# Polyadenylate-binding protein 3 (PABPC3), Homo sapiens

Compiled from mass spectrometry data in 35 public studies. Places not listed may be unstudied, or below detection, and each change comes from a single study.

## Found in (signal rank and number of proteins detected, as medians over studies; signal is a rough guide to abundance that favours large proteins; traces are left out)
• ACH-3P cells — #120 of 2600 (1 study)
• SEM cells — #340 of 8100 (1 study)
• C-33 A cells — #160 of 1400 (1 study)
• SiHa cells — #210 of 1400 (1 study)
• Caki-1 cells — #280 of 2200 (1 study)
• ventricular zone — #300 of 2600 (1 study)
• spleen — #350 of 3200 (1 study)
• cortical plate — #320 of 2600 (1 study)
• aortic smooth muscle cells — #500 of 5300 (1 study)
• 786-O cells — #300 of 1600 (1 study)
• BE(2)-C cells — #650 of 7400 (1 study)
• OCI cells — #430 of 2900 (1 study)
• neuroepithelial stem cells — #470 of 3200 (1 study)
• hCMEC/D3 cells — #500 of 3200 (1 study)
• medulloblastoma — #750 of 7200 (1 study)
• differentiated neurons — #560 of 3200 (1 study)
• NCI-H292 cells — #770 of 6000 (1 study)
• MO3.13 cells — #520 of 1700 (2 studies, 440 to 590)
• sweat — #540 of 920 (2 studies, 530 to 550)
• testis — #1800 of 5700 (1 study)
• colon organoids — #2200 of 7500 (1 study)
• cerebral organoids — #2300 of 4400 (2 studies, 510 to 4100)
• DKFZ-BT40 cells — #3100 of 5600 (1 study)
• pericytes (Homo sapiens with Human immunodeficiency virus 1 with Severe acute respiratory syndrome coronavirus 2) — #3700 of 6500 (1 study)
• pericytes — #3700 of 6500 (1 study)
• pericytes (Homo sapiens with Severe acute respiratory syndrome coronavirus 2) — #3800 of 6500 (1 study)
• pancreatic cancer cells — #3700 of 6300 (1 study)
• DKFZ-BT66 cells — #3700 of 5700 (1 study)
• RKO cells — #4500 of 7300 (1 study)
• LS1034 cells — #5400 of 7900 (1 study)

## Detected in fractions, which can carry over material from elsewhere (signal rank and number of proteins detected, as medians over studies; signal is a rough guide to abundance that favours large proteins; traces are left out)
• NCCIT cells, membranes — #400 of 3400 (1 study)
• HEK293 cells, soluble fraction — #660 of 4300 (1 study)
• myotubes, culture medium — #600 of 2500 (1 study)
• HEK293 cells, polysome fractions 9-10 — #680 of 2900 (1 study)

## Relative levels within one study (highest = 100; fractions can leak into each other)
• fractions of MDA-MB-231 cells: blebbisomes 100, small extracellular vesicles 54

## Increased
• stimulation (anti-CD3/CD28, IL-12, IL-18, 18 h) vs IL-2 only, in IL-2 expanded human MAIT cells isolated from blood and cultured: 2.2× (n=4)
• TGFb1 (20 ng/ml, 5 h) vs untreated, both with control siRNA, in conditioned medium of immortalized Duchenne muscular dystrophy human myotubes: 4.6× (n=3)

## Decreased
• 120 days of differentiation vs undifferentiated stem cells, in human neocortex-derived neuroepithelial stem cell cultures: 1.6× (n=2)
• signet ring carcinoma cells vs non-cancerous epithelial cells, in laser-microdissected cells from formalin-fixed prostate tissue of a patient with signet ring cell carcinoma: 2.2× (n=3)

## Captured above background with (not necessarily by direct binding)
• anti-IGF2BP3 pull-down vs control IgG, DMSO vehicle, in anti-IGF2BP3 or control IgG immunoprecipitates from human HCT116 cells: quantified only in IGF2BP3 DMSO (n=3)
• TurboID-CSN5 with biotin vs without biotin, in streptavidin pull-downs from human RPMI8226 cells expressing TurboID-CSN5: quantified only in biotin (n=3)

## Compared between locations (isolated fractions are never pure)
• ductal organoids vs exocrine tissue, in Homo sapiens: quantified only in Exocrine tissue (n=2)